**LOC409861 (Nucleoside diphosphate kinase) in Apis mellifera**

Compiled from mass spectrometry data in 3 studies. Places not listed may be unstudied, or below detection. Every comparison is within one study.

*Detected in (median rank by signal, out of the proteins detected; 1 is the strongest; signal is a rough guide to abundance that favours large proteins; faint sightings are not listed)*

* whole body  rank 53 of 1700 (1 study)
* sperm  rank 230 of 3400 (1 study)
* venom  rank 140 of 450 (1 study)